## Small molecules identified in a pressed root juice

A pressed juice made from roots was extracted with ethanol and analysed by reversed-phase LC-MS/MS in positive ion mode. Compounds were named by library matching of fragmentation spectra.

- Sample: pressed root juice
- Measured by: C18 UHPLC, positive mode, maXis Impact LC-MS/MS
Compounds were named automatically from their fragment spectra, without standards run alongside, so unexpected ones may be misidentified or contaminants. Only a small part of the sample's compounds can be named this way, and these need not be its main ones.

- 6-Gingerol
- Axillarin
- Oxypeucedanin
- Tetrahydroharman-3-carboxylic acid
- Tryptophan

6-Gingerol points to ginger root among the ingredients. Oxypeucedanin is a furanocoumarin of the carrot family, which includes carrot, parsnip and celery root.